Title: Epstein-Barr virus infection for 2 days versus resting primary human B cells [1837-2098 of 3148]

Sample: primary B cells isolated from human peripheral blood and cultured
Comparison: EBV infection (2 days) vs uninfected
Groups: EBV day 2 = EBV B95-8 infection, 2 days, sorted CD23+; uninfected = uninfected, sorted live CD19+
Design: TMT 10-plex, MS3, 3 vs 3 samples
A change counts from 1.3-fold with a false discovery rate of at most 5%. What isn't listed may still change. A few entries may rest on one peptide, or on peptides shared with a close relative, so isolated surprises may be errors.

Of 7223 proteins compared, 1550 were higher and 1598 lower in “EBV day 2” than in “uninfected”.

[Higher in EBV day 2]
ZBTB9 (Zinc finger and BTB domain-containing protein 9): 1.6×, 2/2 agree; KLHL11 (Kelch-like protein 11): 1.6×, 3/3 agree; MRM1 (rRNA methyltransferase 1, mitochondrial): 1.6×, 3/3 agree; ATAD3B (ATPase family AAA domain-containing protein 3B): 1.6×, 3/3 agree; DUS3L (tRNA-dihydrouridine(47) synthase [NAD(P)(+)]-like): 1.6×, 3/3 agree; CCDC124 (Coiled-coil domain-containing protein 124): 1.6×, 3/3 agree; MBD3 (Methyl-CpG-binding domain protein 3): 1.6×, 3/3 agree; DCAF15 (DDB1- and CUL4-associated factor 15): 1.6×, 3/3 agree; INO80B (INO80 complex subunit B): 1.6×, 3/3 agree; IBTK (Inhibitor of Bruton tyrosine kinase): 1.6×, 3/3 agree; RIOX2 (Ribosomal oxygenase 2): 1.6×, 3/3 agree; POLR1E (DNA-directed RNA polymerase I subunit RPA49): 1.6×, 3/3 agree; RRP9 (U3 small nucleolar RNA-interacting protein 2): 1.6×, 3/3 agree; MTPAP (Poly(A) RNA polymerase, mitochondrial): 1.6×, 3/3 agree; PA2G4 (Proliferation-associated protein 2G4): 1.6×, 3/3 agree; RAD51AP1 (RAD51-associated protein 1): 1.6×, 3/3 agree; WDR4 (tRNA (guanine-N(7)-)-methyltransferase non-catalytic subunit WDR4): 1.6×, 3/3 agree; TRIM22 (E3 ubiquitin-protein ligase TRIM22): 1.6×, 3/3 agree.
MOV10 (Helicase MOV-10): 1.6×, 3/3 agree; TMEM131 (Transmembrane protein 131): 1.6×, 3/3 agree; USP38 (Ubiquitin carboxyl-terminal hydrolase 38): 1.6×, 2/2 agree; HAT1 (Histone acetyltransferase type B catalytic subunit): 1.6×, 3/3 agree; POLR3D (DNA-directed RNA polymerase III subunit RPC4): 1.6×, 3/3 agree; BICD1 (Protein bicaudal D homolog 1): 1.6×, 3/3 agree; ALG13 (UDP-N-acetylglucosamine transferase subunit ALG13): 1.6×, 3/3 agree; GINS1 (DNA replication complex GINS protein PSF1): 1.6×, 3/3 agree; CDK9 (Cyclin-dependent kinase 9): 1.6×, 3/3 agree; DTX3L (E3 ubiquitin-protein ligase DTX3L): 1.6×, 3/3 agree; MAK16 (Protein MAK16 homolog): 1.6×, 3/3 agree; TMX2 (Thioredoxin-related transmembrane protein 2): 1.6×, 3/3 agree; TTC19 (Tetratricopeptide repeat protein 19, mitochondrial): 1.6×, 3/3 agree; DCUN1D5 (DCN1-like protein 5): 1.6×, 3/3 agree; DHX37 (Probable ATP-dependent RNA helicase DHX37): 1.6×, 3/3 agree; IRGQ (Immunity-related GTPase family Q protein): 1.6×, 3/3 agree; EMC4 (ER membrane protein complex subunit 4): 1.6×, 3/3 agree; ELAC2 (Zinc phosphodiesterase ELAC protein 2): 1.6×, 3/3 agree.
YOD1 (Ubiquitin thioesterase OTU1): 1.6×, 2/2 agree; VEZT (Vezatin): 1.6×, 3/3 agree; MCAT (Malonyl-CoA-acyl carrier protein transacylase, mitochondrial): 1.6×, 3/3 agree; GNE (Bifunctional UDP-N-acetylglucosamine 2-epimerase/N-acetylmannosamine kinase): 1.6×, 3/3 agree; RBM3 (RNA-binding protein 3): 1.6×, 3/3 agree; EVI2A (Protein EVI2A): 1.6×, 3/3 agree; TXNDC11 (Thioredoxin domain-containing protein 11): 1.6×, 3/3 agree; NSRP1 (Nuclear speckle splicing regulatory protein 1): 1.6×, 3/3 agree; DHCR7 (7-dehydrocholesterol reductase): 1.6×, 3/3 agree; SCO2 (Protein SCO2 homolog, mitochondrial): 1.6×, 3/3 agree; GTF3A (Transcription factor IIIA): 1.6×, 3/3 agree; TENT4B (Terminal nucleotidyltransferase 4B): 1.6×, 3/3 agree; IFIT5 (Interferon-induced protein with tetratricopeptide repeats 5): 1.6×, 3/3 agree; CEP152 (Centrosomal protein of 152 kDa): 1.6×, 3/3 agree; CDK8 (Cyclin-dependent kinase 8): 1.6×, 2/2 agree; FHIP2B (FHF complex subunit HOOK-interacting protein 2B): 1.6×, 3/3 agree; RPF1 (Ribosome production factor 1): 1.6×, 3/3 agree; IPO11 (Importin-11): 1.6×, 3/3 agree.
EIF4B (Eukaryotic translation initiation factor 4B): 1.6×, 3/3 agree; ANKHD1 (Ankyrin repeat and KH domain-containing protein 1): 1.6×, 3/3 agree; NASP (Nuclear autoantigenic sperm protein): 1.6×, 3/3 agree; PRRC2C (Protein PRRC2C): 1.6×, 3/3 agree; CHD7 (Chromodomain-helicase-DNA-binding protein 7): 1.6×, 3/3 agree; URB2 (Unhealthy ribosome biogenesis protein 2 homolog): 1.6×, 3/3 agree; CCDC59 (Thyroid transcription factor 1-associated protein 26): 1.6×, 3/3 agree; MTR (Methionine synthase): 1.6×, 3/3 agree; CIAPIN1 (Anamorsin): 1.6×, 3/3 agree; HEATR3 (HEAT repeat-containing protein 3): 1.6×, 3/3 agree; JPT1 (Jupiter microtubule associated homolog 1): 1.6×, 3/3 agree; DDX47 (Probable ATP-dependent RNA helicase DDX47): 1.6×, 3/3 agree; MRPS7 (Small ribosomal subunit protein uS7m): 1.6×, 3/3 agree; CLK2 (Dual specificity protein kinase CLK2): 1.6×, 2/2 agree; TIMM44 (Mitochondrial import inner membrane translocase subunit TIM44): 1.6×, 3/3 agree; MIB1 (E3 ubiquitin-protein ligase MIB1): 1.6×, 3/3 agree; STAU1 (Double-stranded RNA-binding protein Staufen homolog 1): 1.6×, 3/3 agree; POLR3K (DNA-directed RNA polymerase III subunit RPC10): 1.5×, 2/2 agree.
NFKBIB (NF-kappa-B inhibitor beta): 1.5×, 3/3 agree; EIF5A (Eukaryotic translation initiation factor 5A-1): 1.5×, 3/3 agree; TRMT112 (Multifunctional methyltransferase subunit TRM112-like protein): 1.5×, 3/3 agree; SIVA1 (Apoptosis regulatory protein Siva): 1.5×, 3/3 agree; TRAF3 (TNF receptor-associated factor 3): 1.5×, 3/3 agree; DNAJC21 (DnaJ homolog subfamily C member 21): 1.5×, 3/3 agree; RPS27 (Small ribosomal subunit protein eS27): 1.5×, 3/3 agree; KDM5B (Lysine-specific demethylase 5B): 1.5×, 3/3 agree; USP32 (Ubiquitin carboxyl-terminal hydrolase 32): 1.5×, 3/3 agree; SEC24D (Protein transport protein Sec24D): 1.5×, 3/3 agree; TARS1 (Threonine--tRNA ligase 1, cytoplasmic): 1.5×, 3/3 agree; CENPE (Centromere-associated protein E): 1.5×, 3/3 agree; YTHDF3 (YTH domain-containing family protein 3): 1.5×, 3/3 agree; MCMBP (Mini-chromosome maintenance complex-binding protein): 1.5×, 3/3 agree; RHPN2 (Rhophilin-2): 1.5×, 3/3 agree; EIF2B2 (Translation initiation factor eIF2B subunit beta): 1.5×, 3/3 agree; BCCIP (BRCA2 and CDKN1A-interacting protein): 1.5×, 3/3 agree; MAP7D1 (MAP7 domain-containing protein 1): 1.5×, 3/3 agree.
PDXDC1 (Pyridoxal-dependent decarboxylase domain-containing protein 1): 1.5×, 3/3 agree; ARHGAP10 (Rho GTPase-activating protein 10): 1.5×, 3/3 agree; FXR1 (RNA-binding protein FXR1): 1.5×, 3/3 agree; MORF4L2 (Mortality factor 4-like protein 2): 1.5×, 3/3 agree; ZFAND6 (AN1-type zinc finger protein 6): 1.5×, 3/3 agree; BST2 (Bone marrow stromal antigen 2): 1.5×, 3/3 agree; GTPBP10 (GTP-binding protein 10): 1.5×, 3/3 agree; HMMR (Hyaluronan mediated motility receptor): 1.5×, 3/3 agree; PRIM2 (DNA primase large subunit): 1.5×, 3/3 agree; MACC1 (Metastasis-associated in colon cancer protein 1): 1.5×, 3/3 agree; GNG5 (Guanine nucleotide-binding protein G(I)/G(S)/G(O) subunit gamma-5): 1.5×, 3/3 agree; PFKM (ATP-dependent 6-phosphofructokinase, muscle type): 1.5×, 3/3 agree; FHL3 (Four and a half LIM domains protein 3): 1.5×, 3/3 agree; SRM (Spermidine synthase): 1.5×, 3/3 agree; MRPS23 (Small ribosomal subunit protein mS23): 1.5×, 3/3 agree; OTUD6B (Deubiquitinase OTUD6B): 1.5×, 3/3 agree; MGAT2 (Alpha-1,6-mannosyl-glycoprotein 2-beta-N-acetylglucosaminyltransferase): 1.5×, 3/3 agree; EEF1B2 (Elongation factor 1-beta): 1.5×, 3/3 agree.
DDX60L (Probable ATP-dependent RNA helicase DDX60-like): 1.5×, 3/3 agree; LSS (Lanosterol synthase): 1.5×, 3/3 agree; BICD2 (Protein bicaudal D homolog 2): 1.5×, 3/3 agree; RPL3 (Large ribosomal subunit protein uL3): 1.5×, 3/3 agree; XPO5 (Exportin-5): 1.5×, 3/3 agree; KDM5C (Lysine-specific demethylase 5C): 1.5×, 3/3 agree; FDPS (Farnesyl pyrophosphate synthase): 1.5×, 3/3 agree; ASCC3 (Activating signal cointegrator 1 complex subunit 3): 1.5×, 3/3 agree; CDK2 (Cyclin-dependent kinase 2): 1.5×, 3/3 agree; PARP8 (Protein mono-ADP-ribosyltransferase PARP8): 1.5×, 3/3 agree; C18orf32 (UPF0729 protein C18orf32): 1.5×, 3/3 agree; TSEN2 (tRNA-splicing endonuclease subunit Sen2): 1.5×, 3/3 agree; DNAJC16 (DnaJ homolog subfamily C member 16): 1.5×, 3/3 agree; NCAPD2 (Condensin complex subunit 1): 1.5×, 3/3 agree; SLIRP (SRA stem-loop-interacting RNA-binding protein, mitochondrial): 1.5×, 3/3 agree; E2F4 (Transcription factor E2F4): 1.5×, 3/3 agree; GOLGA1 (Golgin subfamily A member 1): 1.5×, 3/3 agree; EEF1AKMT1 (EEF1A lysine methyltransferase 1): 1.5×, 3/3 agree.
GPRIN1 (G protein-regulated inducer of neurite outgrowth 1): 1.5×, 3/3 agree; TNRC6A (Trinucleotide repeat-containing gene 6A protein): 1.5×, 3/3 agree; NDUFAF1 (Complex I intermediate-associated protein 30, mitochondrial): 1.5×, 3/3 agree; MVP (Major vault protein): 1.5×, 3/3 agree; ZNHIT2 (Zinc finger HIT domain-containing protein 2): 1.5×, 2/2 agree.

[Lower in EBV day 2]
SIK3 (Serine/threonine-protein kinase SIK3): 1.5×, 3/3 agree; SUCLG1 (Succinate--CoA ligase [ADP/GDP-forming] subunit alpha, mitochondrial): 1.5×, 3/3 agree; GSTM4 (Glutathione S-transferase Mu 4): 1.5×, 3/3 agree; WIPF1 (WAS/WASL-interacting protein family member 1): 1.5×, 3/3 agree; CAPZA1 (F-actin-capping protein subunit alpha-1): 1.5×, 3/3 agree; FBXL3 (F-box/LRR-repeat protein 3): 1.5×, 3/3 agree; CRYZL1 (Quinone oxidoreductase-like protein 1): 1.5×, 3/3 agree; TRAPPC10 (Trafficking protein particle complex subunit 10): 1.5×, 3/3 agree; PIK3CB (Phosphatidylinositol 4,5-bisphosphate 3-kinase catalytic subunit beta isoform): 1.5×, 3/3 agree; BLOC1S6 (Biogenesis of lysosome-related organelles complex 1 subunit 6): 1.5×, 3/3 agree; THUMPD1 (THUMP domain-containing protein 1): 1.5×, 3/3 agree; HPF1 (Histone PARylation factor 1): 1.5×, 3/3 agree; GNB2 (Guanine nucleotide-binding protein G(I)/G(S)/G(T) subunit beta-2): 1.5×, 3/3 agree; SELENOF (Selenoprotein F): 1.5×, 3/3 agree; EPB41L3 (Band 4.1-like protein 3): 1.5×, 3/3 agree.
POLL (DNA polymerase lambda): 1.5×, 3/3 agree; CRTC2 (CREB-regulated transcription coactivator 2): 1.5×, 3/3 agree; TYK2 (Non-receptor tyrosine-protein kinase TYK2): 1.5×, 3/3 agree; CAP1 (Adenylyl cyclase-associated protein 1): 1.5×, 3/3 agree; CD79B (B-cell antigen receptor complex-associated protein beta chain): 1.5×, 3/3 agree; CNDP2 (Cytosolic non-specific dipeptidase): 1.5×, 3/3 agree; HADHB (Trifunctional enzyme subunit beta, mitochondrial): 1.5×, 3/3 agree; SLC30A9 (Proton-coupled zinc antiporter SLC30A9, mitochondrial): 1.5×, 3/3 agree; HIP1R (Huntingtin-interacting protein 1-related protein): 1.5×, 3/3 agree; GNB4 (Guanine nucleotide-binding protein subunit beta-4): 1.5×, 3/3 agree; TRAPPC9 (Trafficking protein particle complex subunit 9): 1.5×, 3/3 agree; RFX1 (MHC class II regulatory factor RFX1): 1.5×, 3/3 agree; PRKD3 (Serine/threonine-protein kinase D3): 1.5×, 3/3 agree; CTBS (Di-N-acetylchitobiase): 1.5×, 3/3 agree; RBM38 (RNA-binding protein 38): 1.5×, 3/3 agree.
BRI3BP (BRI3-binding protein): 1.5×, 3/3 agree; BLOC1S4 (Biogenesis of lysosome-related organelles complex 1 subunit 4): 1.5×, 3/3 agree; SLC25A12 (Electrogenic aspartate/glutamate antiporter SLC25A12, mitochondrial): 1.5×, 3/3 agree; GFER (FAD-linked sulfhydryl oxidase ALR): 1.5×, 3/3 agree; FAM169A (Soluble lamin-associated protein of 75 kDa): 1.5×, 3/3 agree; RNF166 (E3 ubiquitin-protein ligase RNF166): 1.5×, 3/3 agree; SUDS3 (Sin3 histone deacetylase corepressor complex component SDS3): 1.5×, 3/3 agree; AASS (Alpha-aminoadipic semialdehyde synthase, mitochondrial): 1.5×, 3/3 agree; IARS2 (Isoleucine--tRNA ligase, mitochondrial): 1.5×, 3/3 agree; ADH5 (Alcohol dehydrogenase class-3): 1.5×, 3/3 agree; ATP2B1 (Plasma membrane calcium-transporting ATPase 1): 1.5×, 3/3 agree; ITFG2 (KICSTOR complex protein ITFG2): 1.5×, 3/3 agree; TBC1D24 (TBC1 domain family member 24): 1.5×, 3/3 agree; ARHGEF1 (Rho guanine nucleotide exchange factor 1): 1.5×, 3/3 agree; P2RX4 (P2X purinoceptor 4): 1.5×, 3/3 agree.
TTC39C (Tetratricopeptide repeat protein 39C): 1.5×, 3/3 agree; TBC1D9B (TBC1 domain family member 9B): 1.5×, 3/3 agree; ACTR3B (Actin-related protein 3B): 1.5×, 3/3 agree; TFAM (Transcription factor A, mitochondrial): 1.5×, 3/3 agree; PDLIM1 (PDZ and LIM domain protein 1): 1.5×, 3/3 agree; ZFP62 (Zinc finger protein 62 homolog): 1.5×, 3/3 agree; TMEM43 (Transmembrane protein 43): 1.5×, 3/3 agree; TICAM2 (TIR domain-containing adapter molecule 2): 1.5×, 3/3 agree; CPPED1 (Serine/threonine-protein phosphatase CPPED1): 1.5×, 3/3 agree; NDUFAF6 (NADH dehydrogenase (ubiquinone) complex I, assembly factor 6): 1.5×, 3/3 agree; SOS1 (Son of sevenless homolog 1): 1.5×, 3/3 agree; TWF2 (Twinfilin-2): 1.5×, 3/3 agree; MCUB (Calcium uniporter regulatory subunit MCUb, mitochondrial): 1.5×, 3/3 agree; PHIP (PH-interacting protein): 1.5×, 3/3 agree; CEP57 (Centrosomal protein of 57 kDa): 1.5×, 3/3 agree.
LSM8 (U6 snRNA-associated Sm-like protein LSm8): 1.5×, 2/2 agree; GNA11 (Guanine nucleotide-binding protein subunit alpha-11): 1.5×, 2/2 agree; HNRNPUL2 (Heterogeneous nuclear ribonucleoprotein U-like protein 2): 1.5×, 3/3 agree; SNX6 (Sorting nexin-6): 1.5×, 3/3 agree; GATD1 (Glutamine amidotransferase-like class 1 domain-containing protein 1): 1.5×, 3/3 agree; C1orf174 (UPF0688 protein C1orf174): 1.5×, 2/2 agree; CUL4B (Cullin 4B, isoform CRA_e): 1.5×, 3/3 agree; PYCR3 (Pyrroline-5-carboxylate reductase 3): 1.5×, 3/3 agree; AP1M1 (AP-1 complex subunit mu-1): 1.5×, 3/3 agree; KYAT3 (Kynurenine--oxoglutarate transaminase 3): 1.5×, 3/3 agree; BABAM1 (BRISC and BRCA1-A complex member 1): 1.5×, 3/3 agree; SLC25A40 (Mitochondrial glutathione transporter SLC25A40): 1.5×, 3/3 agree; COQ6 (Ubiquinone biosynthesis monooxygenase COQ6, mitochondrial): 1.5×, 3/3 agree; PRUNE1 (Exopolyphosphatase PRUNE1): 1.5×, 2/2 agree; SMARCC2 (SWI/SNF complex subunit SMARCC2): 1.5×, 3/3 agree.
TSPAN31 (Tetraspanin-31): 1.5×, 3/3 agree; TP53RK (EKC/KEOPS complex subunit TP53RK): 1.5×, 3/3 agree; APEX1 (DNA repair nuclease/redox regulator APEX1): 1.5×, 3/3 agree; OMA1 (Metalloendopeptidase OMA1, mitochondrial): 1.5×, 3/3 agree; CDK19 (Cyclin-dependent kinase 19): 1.5×, 3/3 agree; CPT2 (Carnitine O-palmitoyltransferase 2, mitochondrial): 1.5×, 3/3 agree; SWAP70 (Switch-associated protein 70): 1.5×, 3/3 agree; TAF3 (Transcription initiation factor TFIID subunit 3): 1.5×, 3/3 agree; SMCHD1 (Structural maintenance of chromosomes flexible hinge domain-containing protein 1): 1.5×, 3/3 agree; ZMIZ2 (Zinc finger MIZ domain-containing protein 2): 1.5×, 3/3 agree; ITPKB (Inositol-trisphosphate 3-kinase B): 1.5×, 3/3 agree; MOB4 (MOB-like protein phocein): 1.5×, 3/3 agree; TERF2 (Telomeric repeat-binding factor 2): 1.5×, 3/3 agree; OPTN (Optineurin): 1.5×, 3/3 agree; COX6C (Cytochrome c oxidase subunit 6C): 1.5×, 3/3 agree.
FLOT1 (Flotillin-1): 1.5×, 3/3 agree; ZNF587 (Zinc finger protein 587): 1.5×, 3/3 agree; BLK (Tyrosine-protein kinase Blk): 1.5×, 3/3 agree; SHMT1 (Serine hydroxymethyltransferase, cytosolic): 1.5×, 3/3 agree; CROCC (Rootletin): 1.5×, 3/3 agree; CLK1 (Dual specificity protein kinase CLK1): 1.5×, 3/3 agree; ASL (Argininosuccinate lyase): 1.5×, 3/3 agree; HK1 (Hexokinase-1): 1.5×, 3/3 agree; NDUFA7 (NADH dehydrogenase [ubiquinone] 1 alpha subcomplex subunit 7): 1.5×, 3/3 agree; SERPINB6 (Serpin B6): 1.5×, 3/3 agree; DYNLL2 (Dynein light chain 2, cytoplasmic): 1.5×, 2/2 agree; ZNF316 (Zinc finger protein 316): 1.4×, 3/3 agree; BACC1 (BPTF-associated chromatin complex component 1): 1.4×, 2/2 agree; DLGAP4 (Disks large-associated protein 4): 1.4×, 3/3 agree; UGGT1 (UDP-glucose:glycoprotein glucosyltransferase 1): 1.4×, 3/3 agree.
SLC25A1 (Tricarboxylate transport protein, mitochondrial): 1.4×, 3/3 agree; TMED1 (Transmembrane emp24 domain-containing protein 1): 1.4×, 3/3 agree; PRKCSH (Glucosidase 2 subunit beta): 1.4×, 3/3 agree; KMT2A (Histone-lysine N-methyltransferase 2A): 1.4×, 3/3 agree; TPD52L2 (Tumor protein D54): 1.4×, 3/3 agree; NUP210 (Nuclear pore membrane glycoprotein 210): 1.4×, 3/3 agree; ZZEF1 (Zinc finger ZZ-type and EF-hand domain-containing protein 1): 1.4×, 3/3 agree; RBMXL1 (RNA binding motif protein, X-linked-like-1): 1.4×, 3/3 agree; SP3 (Transcription factor Sp3): 1.4×, 3/3 agree; DBT (Lipoamide acyltransferase component of branched-chain alpha-keto acid dehydrogenase complex, mitochondrial): 1.4×, 3/3 agree; LAGE3 (EKC/KEOPS complex subunit LAGE3): 1.4×, 3/3 agree; FGFR1OP2 (FGFR1 oncogene partner 2): 1.4×, 3/3 agree; USP28 (Ubiquitin carboxyl-terminal hydrolase 28): 1.4×, 3/3 agree; TM7SF2 (Delta(14)-sterol reductase TM7SF2): 1.4×, 3/3 agree; OPA3 (Optic atrophy 3 protein): 1.4×, 3/3 agree.
PRAG1 (Inactive tyrosine-protein kinase PRAG1): 1.4×, 3/3 agree; UQCRC2 (Cytochrome b-c1 complex subunit 2, mitochondrial): 1.4×, 3/3 agree; PARP1 (Poly [ADP-ribose] polymerase 1): 1.4×, 3/3 agree; KIF1B (Kinesin-like protein KIF1B): 1.4×, 3/3 agree; HMGA1 (High mobility group protein HMG-I/HMG-Y): 1.4×, 3/3 agree; XPO7 (Exportin-7): 1.4×, 3/3 agree; ASAP1 (Arf-GAP with SH3 domain, ANK repeat and PH domain-containing protein 1): 1.4×, 3/3 agree; MTMR12 (Myotubularin-related protein 12): 1.4×, 3/3 agree; ACO2 (Aconitate hydratase, mitochondrial): 1.4×, 3/3 agree; PAX5 (Paired box protein Pax-5): 1.4×, 3/3 agree; NDUFA8 (NADH dehydrogenase [ubiquinone] 1 alpha subcomplex subunit 8): 1.4×, 3/3 agree.